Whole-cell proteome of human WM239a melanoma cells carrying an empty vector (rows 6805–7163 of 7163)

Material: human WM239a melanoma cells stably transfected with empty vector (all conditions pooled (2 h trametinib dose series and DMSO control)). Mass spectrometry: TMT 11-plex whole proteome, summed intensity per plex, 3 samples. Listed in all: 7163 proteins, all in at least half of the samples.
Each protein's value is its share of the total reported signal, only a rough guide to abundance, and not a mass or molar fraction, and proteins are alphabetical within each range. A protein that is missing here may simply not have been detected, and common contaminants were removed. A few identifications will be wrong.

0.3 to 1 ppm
ABCB4/ABCB1 (Phosphatidylcholine translocator ABCB4); ABCD4 (Lysosomal cobalamin transporter ABCD4); ADCK1 (AarF domain-containing protein kinase 1); ADD2 (Beta-adducin); AGTPBP1 (Cytosolic carboxypeptidase 1); AKAP17A (A-kinase anchor protein 17A); ALG12 (Dol-P-Man:Man(7)GlcNAc(2)-PP-Dol alpha-1,6-mannosyltransferase); AMBRA1 (Activating molecule in BECN1-regulated autophagy protein 1); AMOT (Angiomotin); ANKRD11 (Ankyrin repeat domain-containing protein 11); ANKRD39 (Ankyrin repeat domain-containing protein 39); AP4B1 (AP-4 complex subunit beta-1); ARFGEF3 (Brefeldin A-inhibited guanine nucleotide-exchange protein 3); ARHGEF39 (Rho guanine nucleotide exchange factor 39); ARL5B (ADP-ribosylation factor-like protein 5B); ARMCX5 (Armadillo repeat-containing X-linked protein 5); ARSK (Arylsulfatase K); ATP13A2 (Polyamine-transporting ATPase 13A2); ATP9A (Probable phospholipid-transporting ATPase IIA); AZI2 (5-azacytidine-induced protein 2); B4GALT3 (Beta-1,4-galactosyltransferase 3); B4GALT5 (Beta-1,4-galactosyltransferase 5).
BAALC (Brain and acute leukemia cytoplasmic protein); BBS4 (BBSome complex member BBS4); BFAR (Bifunctional apoptosis regulator); BICRA (BRD4-interacting chromatin-remodeling complex-associated protein); BMP1/TLL2/TLL1 (Bone morphogenetic protein 1); BMPR1A (Bone morphogenetic protein receptor type-1A); BORCS8 (BLOC-1-related complex subunit 8); C2CD3 (C2 domain-containing protein 3); C9orf72 (Guanine nucleotide exchange factor C9orf72); CARD6 (Caspase recruitment domain-containing protein 6); CARD8 (Caspase recruitment domain-containing protein 8); CASP8AP2 (CASP8-associated protein 2); CCDC102A (Coiled-coil domain-containing protein 102A); CCDC85C (Coiled-coil domain-containing protein 85C); CCN3 (CCN family member 3); CCP110 (Centriolar coiled-coil protein of 110 kDa); CCSER2 (Serine-rich coiled-coil domain-containing protein 2); CDCA7L (Cell division cycle-associated 7-like protein); CDK10 (Cyclin-dependent kinase 10); CDK14 (Cyclin-dependent kinase 14); CDK19 (Cyclin-dependent kinase 19); CDR2 (Cerebellar degeneration-related protein 2).
CENPK (Centromere protein K); CEP120 (Centrosomal protein of 120 kDa); CEP135 (Centrosomal protein of 135 kDa); CEP250 (Centrosome-associated protein CEP250); CHST10 (Carbohydrate sulfotransferase 10); CLCN6 (H(+)/Cl(-) exchange transporter 6); CMIP (C-Maf-inducing protein); CNOT6 (CCR4-NOT transcription complex subunit 6); CNST (Consortin); CSNK1G2 (Casein kinase I isoform gamma-2); CUEDC2 (CUE domain-containing protein 2); CXXC5 (CXXC-type zinc finger protein 5); CYB561A3 (Lysosomal membrane ascorbate-dependent ferrireductase CYB561A3); CYB5R2 (NADH-cytochrome b5 reductase 2); DCBLD2 (Discoidin, CUB and LCCL domain-containing protein 2); DENND11 (DENN domain-containing protein 11); DENND4B (DENN domain-containing protein 4B); DGKH (Diacylglycerol kinase eta); DHRSX (Polyprenol dehydrogenase); DHX32 (Putative pre-mRNA-splicing factor ATP-dependent RNA helicase DHX32); DMTN (Dematin); DNAAF2 (Protein kintoun).
DNAJC14 (DnaJ homolog subfamily C member 14); DPH7 (Diphthine methyltransferase); DRAM2 (DNA damage-regulated autophagy modulator protein 2); DTL (Denticleless protein homolog); EEF1AKMT2 (EEF1A lysine methyltransferase 2); EEF1AKMT4/EEF1AKMT4-ECE2 (EEF1A lysine methyltransferase 4); EFCAB14 (EF-hand calcium-binding domain-containing protein 14); ERCC8 (DNA excision repair protein ERCC-8); EXO1 (Exonuclease 1); FBXO5 (F-box only protein 5); FMO4 (Dimethylaniline monooxygenase [N-oxide-forming] 4); FOXJ2 (Forkhead box protein J2); FOXO1 (Forkhead box protein O1); FRA10AC1 (Protein FRA10AC1); FRS2 (Fibroblast growth factor receptor substrate 2); FUT11 (GDP-fucose protein O-fucosyltransferase 4); GALNT4 (Polypeptide N-acetylgalactosaminyltransferase 4); GEN1 (Flap endonuclease GEN homolog 1); GNG4 (Guanine nucleotide-binding protein G(I)/G(S)/G(O) subunit gamma-4); GPN2 (GPN-loop GTPase 2); GPN3 (GPN-loop GTPase 3); GPR137B (Integral membrane protein GPR137B).
GPR155 (Lysosomal cholesterol signaling protein); GPT2 (Alanine aminotransferase 2); GRK5 (G protein-coupled receptor kinase 5); GRPEL2 (GrpE protein homolog 2, mitochondrial); GUCD1 (Protein GUCD1); HAGHL (Hydroxyacylglutathione hydrolase-like protein); HAUS2 (HAUS augmin-like complex subunit 2); HAUS6 (HAUS augmin-like complex subunit 6); HERC3 (Probable E3 ubiquitin-protein ligase HERC3); HMBOX1 (Homeobox-containing protein 1); HMGCR (3-hydroxy-3-methylglutaryl-coenzyme A reductase); HOXD13 (Homeobox protein Hox-D13); HPS1 (BLOC-3 complex member HPS1); HPS3 (BLOC-2 complex member HPS3); ID4 (DNA-binding protein inhibitor ID-4); IDUA (Alpha-L-iduronidase); IFFO1/IFFO2 (Non-homologous end joining factor IFFO1); ING3 (Inhibitor of growth protein 3); ING4 (Inhibitor of growth protein 4); INPP5B (Type II inositol 1,4,5-trisphosphate 5-phosphatase); INTS6L (Integrator complex subunit 6-like); IPPK (Inositol-pentakisphosphate 2-kinase).
ITFG2 (KICSTOR complex protein ITFG2); ITIH6 (Inter-alpha-trypsin inhibitor heavy chain H6); JADE1 (Protein Jade-1); KATNA1 (Katanin p60 ATPase-containing subunit A1); KCTD1 (BTB/POZ domain-containing protein KCTD1); KCTD7 (BTB/POZ domain-containing protein KCTD7); KDM4A (Lysine-specific demethylase 4A); KDM4B (Lysine-specific demethylase 4B); KIF18A (Kinesin-like protein KIF18A); KIF18B (Kinesin-like protein KIF18B); KIF26B (Kinesin-like protein KIF26B); KMT2D (Histone-lysine N-methyltransferase 2D); KMT2E (Inactive histone-lysine N-methyltransferase 2E); KPTN (KICSTOR complex protein kaptin); L3MBTL3 (Lethal(3)malignant brain tumor-like protein 3); LACC1 (Purine nucleoside phosphorylase LACC1); LRIG2 (Leucine-rich repeats and immunoglobulin-like domains protein 2); LRRC28 (Leucine-rich repeat-containing protein 28); LRRC58 (Leucine-rich repeat-containing protein 58); LRRC8D (Volume-regulated anion channel subunit LRRC8D); LYSMD1 (LysM and putative peptidoglycan-binding domain-containing protein 1); MAML1 (Mastermind-like protein 1).
MANEA (Glycoprotein endo-alpha-1,2-mannosidase); MAPK9 (Mitogen-activated protein kinase 9); MARCHF7 (E3 ubiquitin-protein ligase MARCHF7); MBIP (MAP3K12-binding inhibitory protein 1); MBLAC1 (Metallo-beta-lactamase domain-containing protein 1); MBOAT2 (Membrane-bound glycerophospholipid O-acyltransferase 2); MCOLN1 (Mucolipin-1); MCOLN2 (Mucolipin-2); MEGF8 (Multiple epidermal growth factor-like domains protein 8); MEGF9 (Multiple epidermal growth factor-like domains protein 9); METTL18 (Histidine protein methyltransferase 1 homolog); MFSD5 (Molybdate-anion transporter); MFSD8 (Major facilitator superfamily domain-containing protein 8); Mgu (Uroporphyrinogen-III synthase); MIER3 (Mesoderm induction early response protein 3); MINDY2 (Ubiquitin carboxyl-terminal hydrolase MINDY-2); MITD1 (MIT domain-containing protein 1); MSL3 (MSL complex subunit 3); MTCL1 (Microtubule cross-linking factor 1); MTHFR (Methylenetetrahydrofolate reductase (NADPH)); MTSS2 (Protein MTSS 2); MYSM1 (Deubiquitinase MYSM1).
NAA80 (N-alpha-acetyltransferase 80); NAV3 (Neuron navigator 3); NCR3LG1 (Natural cytotoxicity triggering receptor 3 ligand 1); NEDD9 (Enhancer of filamentation 1); NFATC3 (Nuclear factor of activated T-cells, cytoplasmic 3); NIPAL3 (NIPA-like protein 3); NMRK1 (Nicotinamide riboside kinase 1); NUDT22 (Uridine diphosphate glucose pyrophosphatase NUDT22); NUDT8 (Mitochondrial coenzyme A diphosphatase NUDT8); OSBPL5 (Oxysterol-binding protein-related protein 5); OSGIN1 (Oxidative stress-induced growth inhibitor 1); PACRGL (PACRG-like protein); PAGR1 (PAXIP1-associated glutamate-rich protein 1); PAN2 (PAN2-PAN3 deadenylation complex catalytic subunit PAN2); PARP16 (Protein mono-ADP-ribosyltransferase PARP16); PCDHB7 (Protocadherin beta-7); PCMTD2 (Protein-L-isoaspartate O-methyltransferase domain-containing protein 2); PDE4B (3',5'-cyclic-AMP phosphodiesterase 4B); PEX2 (Peroxisome biogenesis factor 2); PGAP2 (Acyltransferase PGAP2); PGGHG (Protein-glucosylgalactosylhydroxylysine glucosidase); PHF12 (PHD finger protein 12).
PHKG2 (Phosphorylase b kinase gamma catalytic chain, liver/testis isoform); PIAS4 (E3 SUMO-protein ligase PIAS4); PIGB (GPI alpha-1,2-mannosyltransferase 3); PIGQ (Phosphatidylinositol N-acetylglucosaminyltransferase subunit Q); PIMREG (Protein PIMREG); PLCB4 (1-phosphatidylinositol 4,5-bisphosphate phosphodiesterase beta-4); PLD2 (Phospholipase D2); PLK2 (Serine/threonine-protein kinase PLK2); PLXND1 (Plexin-D1); PMAIP1 (Phorbol-12-myristate-13-acetate-induced protein 1); POLD4 (DNA polymerase delta subunit 4); POLI (DNA polymerase iota); POLM (DNA-directed DNA/RNA polymerase mu); POLR3F (DNA-directed RNA polymerase III subunit RPC6); POMT1 (Protein O-mannosyl-transferase 1); POU3F2/POU3F3 (POU domain, class 3, transcription factor 2); PPM1K (Protein phosphatase Mn(2+)-dependent 1K); PPP1R13B (Apoptosis-stimulating of p53 protein 1); PPP1R14C (Protein phosphatase 1 regulatory subunit 14C); PROCR (Endothelial protein C receptor); PTP4A1 (Protein tyrosine phosphatase type IVA 1); PTPN13 (Tyrosine-protein phosphatase non-receptor type 13).
PTPN3 (Tyrosine-protein phosphatase non-receptor type 3); PTPRF (Receptor-type tyrosine-protein phosphatase F); PUS7L (Pseudouridylate synthase PUS7L); PWWP2A (PWWP domain-containing protein 2A); PXK (PX domain-containing protein kinase-like protein); R3HDM4 (R3H domain-containing protein 4); RAB3IL1 (Guanine nucleotide exchange factor for Rab-3A); RAD51C (DNA repair protein RAD51 homolog 3); RBL2 (Retinoblastoma-like protein 2); RECQL4 (ATP-dependent DNA helicase Q4); REXO1 (RNA exonuclease 1 homolog); RMDN2 (Regulator of microtubule dynamics protein 2); RNF10 (E3 ubiquitin-protein ligase RNF10); RNF141 (RING finger protein 141); RNF34 (E3 ubiquitin-protein ligase RNF34); SCLT1 (Sodium channel and clathrin linker 1); SCYL3 (Protein-associating with the carboxyl-terminal domain of ezrin); SELENOO (Protein adenylyltransferase SelO, mitochondrial); SEMA3A (Semaphorin-3A); SENP1 (Sentrin-specific protease 1); SEPSECS (O-phosphoseryl-tRNA(Sec) selenium transferase); SESN2 (Sestrin-2).
SFXN4 (Sideroflexin-4); SH3BP5 (SH3 domain-binding protein 5); SHB (SH2 domain-containing adapter protein B); SIK3 (Serine/threonine-protein kinase SIK3); SLC25A52 (Mitochondrial nicotinamide adenine dinucleotide transporter SLC25A52); SLC6A8 (Sodium- and chloride-dependent creatine transporter 1); SMYD4 (Protein-lysine N-methyltransferase SMYD4); SNRK (SNF-related serine/threonine-protein kinase); SNX16 (Sorting nexin-16); SOCS6 (Suppressor of cytokine signaling 6); SORL1 (Sortilin-related receptor); SP140L (Nuclear body protein SP140-like protein); SP2 (Transcription factor Sp2); SPICE1 (Spindle and centriole-associated protein 1); SPOP (Speckle-type POZ protein); SPPL2B (Signal peptide peptidase-like 2B); SREBF2 (Sterol regulatory element-binding protein 2); ST8SIA1 (Alpha-N-acetylneuraminide alpha-2,8-sialyltransferase); STEAP1 (STEAP1 protein); STS (Steryl-sulfatase); SULF1 (Extracellular sulfatase Sulf-1); TAF5 (Transcription initiation factor TFIID subunit 5).
TARS3 (Threonine--tRNA ligase 2, cytoplasmic); TBC1D1 (TBC1 domain family member 1); TBC1D25 (TBC1 domain family member 25); TCEAL1 (Transcription elongation factor A protein-like 1); TFAP4 (Transcription factor AP-4); TGFBR2 (TGF-beta receptor type-2); TGIF1 (Homeobox protein TGIF1); THAP11 (THAP domain-containing protein 11); TP53 (Cellular tumor antigen p53); TRAF3 (TNF receptor-associated factor 3); TRIM68 (E3 ubiquitin-protein ligase TRIM68); TRMT2B (tRNA (uracil-5-)-methyltransferase homolog B); TSEN54 (tRNA-splicing endonuclease subunit Sen54); TTC38 (Tetratricopeptide repeat protein 38); TUSC1 (Tumor suppressor candidate gene 1 protein); UBTD2 (Ubiquitin domain-containing protein 2); ULBP3 (UL16-binding protein 3); ULK1 (Serine/threonine-protein kinase ULK1); USP20 (Ubiquitin carboxyl-terminal hydrolase 20); USP30 (Ubiquitin carboxyl-terminal hydrolase 30); USP54 (Ubiquitin carboxyl-terminal hydrolase 54); VPS13B (Intermembrane lipid transfer protein VPS13B).
VPS54 (Vacuolar protein sorting-associated protein 54); WDFY2 (WD repeat and FYVE domain-containing protein 2); WDR83 (WD repeat domain-containing protein 83); WDTC1 (WD and tetratricopeptide repeats protein 1); WWOX (WW domain-containing oxidoreductase); YJU2B (Probable splicing factor YJU2B); ZBTB24 (Zinc finger and BTB domain-containing protein 24); ZC3H8 (Zinc finger CCCH domain-containing protein 8); ZCRB1 (Zinc finger CCHC-type and RNA-binding motif-containing protein 1); ZHX3 (Zinc fingers and homeoboxes protein 3); ZNF184 (Zinc finger protein 184); ZNF521 (Zinc finger protein 521); ZNF616 (Zinc finger protein 616); ZNF740 (Zinc finger protein 740); ZNF768 (Zinc finger protein 768); ZSCAN21 (Zinc finger and SCAN domain-containing protein 21).

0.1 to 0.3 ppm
ABAT (4-aminobutyrate aminotransferase, mitochondrial); ADCY9 (Adenylate cyclase type 9); AMD1 (S-adenosylmethionine decarboxylase proenzyme); AMY1C/AMY1B/AMY2B/… (Alpha-amylase 1C); ARID3A (AT-rich interactive domain-containing protein 3A); ATP8A1 (Phospholipid-transporting ATPase IA); ATXN7L3 (Ataxin-7-like protein 3); AXIN1 (Axin-1); CDH6 (Cadherin-6); CENPL (Centromere protein L); CENPN (Centromere protein N); CENPU (Centromere protein U); CHST12 (Carbohydrate sulfotransferase 12); DEF8 (Differentially expressed in FDCP 8 homolog); DOT1L (Histone-lysine N-methyltransferase, H3 lysine-79 specific); DPY19L3 (Protein C-mannosyl-transferase DPY19L3).
FAM219B (Protein FAM219B); FANCG (Fanconi anemia group G protein); FBRS (Probable fibrosin-1); FBXL19 (F-box/LRR-repeat protein 19); FCHSD2 (F-BAR and double SH3 domains protein 2); FLI1 (Friend leukemia integration 1 transcription factor); HAPSTR1 (HUWE1-associated protein modifying stress responses 1); HBP1 (HMG box-containing protein 1); HERC6 (Probable E3 ubiquitin-protein ligase HERC6); HSPBAP1 (HSPB1-associated protein 1); ICE2 (Little elongation complex subunit 2); IFT140 (Intraflagellar transport protein 140 homolog); KBTBD6 (Kelch repeat and BTB domain-containing protein 6); KCTD21 (BTB/POZ domain-containing protein KCTD21); KMT5A (N-lysine methyltransferase KMT5A); LIMK2 (LIM domain kinase 2).
MACIR (Macrophage immunometabolism regulator); MAP2K7 (Dual specificity mitogen-activated protein kinase kinase 7); MAPK12 (Mitogen-activated protein kinase 12); MAST2 (Microtubule-associated serine/threonine-protein kinase 2); MB21D2 (Nucleotidyltransferase MB21D2); MCUB (Calcium uniporter regulatory subunit MCUb, mitochondrial); MDM2 (E3 ubiquitin-protein ligase Mdm2); MSANTD4 (Myb/SANT-like DNA-binding domain-containing protein 4); MTARC2 (Mitochondrial amidoxime reducing component 2); MTFR2 (Mitochondrial fission regulator 2); N4BP2L2 (NEDD4-binding protein 2-like 2); NBEAL2 (Neurobeachin-like protein 2); NFATC1 (Nuclear factor of activated T-cells, cytoplasmic 1); NTHL1 (Endonuclease III-like protein 1); OSMR (Oncostatin-M-specific receptor subunit beta); PACS2 (Phosphofurin acidic cluster sorting protein 2).
PCDHB9 (Protocadherin beta-9); PCDHGA11/PCDHGA9 (Protocadherin gamma-A11); PDE8A (High affinity cAMP-specific and IBMX-insensitive 3',5'-cyclic phosphodiesterase 8A); PDSS1 (All trans-polyprenyl-diphosphate synthase PDSS1); PLCD1 (1-phosphatidylinositol 4,5-bisphosphate phosphodiesterase delta-1); RGP1 (RAB6A-GEF complex partner protein 2); RGS12 (Regulator of G-protein signaling 12); RNFT1 (E3 ubiquitin-protein ligase RNFT1); ROGDI (Protein rogdi homolog); RPS6KC1 (Ribosomal protein S6 kinase delta-1); SFXN2 (Sideroflexin-2); SH2B1 (SH2B adapter protein 1); SHPRH (E3 ubiquitin-protein ligase SHPRH); SLC26A11 (Sodium-independent sulfate anion transporter); SLC47A1 (Multidrug and toxin extrusion protein 1); SOCS2 (Suppressor of cytokine signaling 2).
STK16 (Serine/threonine-protein kinase 16); SYNPO (Synaptopodin); TBC1D2 (TBC1 domain family member 2A); TENM3 (Teneurin-3); TMEM161B (Transmembrane protein 161B); TRAF7 (E3 ubiquitin-protein ligase TRAF7); TRMT13 (tRNA:m(4)X modification enzyme TRM13 homolog); TUT1 (Speckle targeted PIP5K1A-regulated poly(A) polymerase); ULBP2/RAET1L/RAET1G (UL16-binding protein 2); VCAN (Versican core protein); VMAC (Vimentin-type intermediate filament-associated coiled-coil protein); ZNF121 (Zinc finger protein 121); ZNF655 (Zinc finger protein 655); ZNF701 (Zinc finger protein 701); ZSCAN25 (Zinc finger and SCAN domain-containing protein 25).